# rplF (50S ribosomal protein L6) in Citrobacter rodentium

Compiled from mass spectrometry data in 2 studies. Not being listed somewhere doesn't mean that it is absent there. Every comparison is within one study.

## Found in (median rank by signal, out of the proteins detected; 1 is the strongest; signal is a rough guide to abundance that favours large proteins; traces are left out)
- colon epithelium (Mus musculus with Citrobacter rodentium); rank 3600 of 6300 (1 study)

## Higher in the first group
- wild-type C. rodentium-attached cells (6 dpi) vs uninfected — EpCAM+ colonic epithelial cells sorted from distal colon of C57BL/6 mice — 17x (n=3)
- CRM12 C. rodentium-attached cells (6 dpi) vs uninfected — EpCAM+ colonic epithelial cells sorted from distal colon of C57BL/6 mice — 5.9x (n=3)
- C. rodentium-attached vs non-attached cells, wild-type infection at 6 dpi — EpCAM+ colonic epithelial cells sorted from distal colon of C57BL/6 mice — 10x (n=3)
- C. rodentium-attached vs non-attached cells, CRM12 infection at 6 dpi — EpCAM+ colonic epithelial cells sorted from distal colon of C57BL/6 mice — 4.3x (n=3)